Title: agpat3 (1-acyl-sn-glycerol-3-phosphate acyltransferase gamma), Danio rerio [Q7ZWC9]

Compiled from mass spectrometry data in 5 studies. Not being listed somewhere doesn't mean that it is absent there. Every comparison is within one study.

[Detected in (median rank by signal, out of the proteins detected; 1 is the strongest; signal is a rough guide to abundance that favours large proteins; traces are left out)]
ventricle  #920 of 5000 (1 study)
atrium  #1000 of 5300 (1 study)
liver  #2100 of 5200 (1 study)
larval trunk  #2300 of 5700 (1 study)
PAC2 cells  #2800 of 6400 (1 study)
embryo  #2400 of 3800 (1 study)

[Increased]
day 28 (late stationary phase) vs day 4 (early exponential phase) [zebrafish PAC2 embryonic cell line cultured cells]: 1.9x (n=3)
day 18 (early stationary phase) vs day 7 (mid-exponential phase) [zebrafish PAC2 embryonic cell line cultured cells]: 1.7x (n=3)